Zea mays ZEAMMB73_Zm00001d019221 – Nitrile-specifier protein 1

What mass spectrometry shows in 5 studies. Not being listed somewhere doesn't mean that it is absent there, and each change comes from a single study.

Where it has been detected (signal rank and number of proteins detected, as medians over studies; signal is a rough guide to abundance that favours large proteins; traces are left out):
root  no. 420 of 2100 (3 studies, 17 to 1300)
root (Zea mays with Herbaspirillum seropedicae)  no. 440 of 1000 (1 study)

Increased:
drought (10 days) vs well-watered, in inbred B73 [RuBisCO-depleted leaf extracts of maize inbred B73]: 1.7-fold (n=3)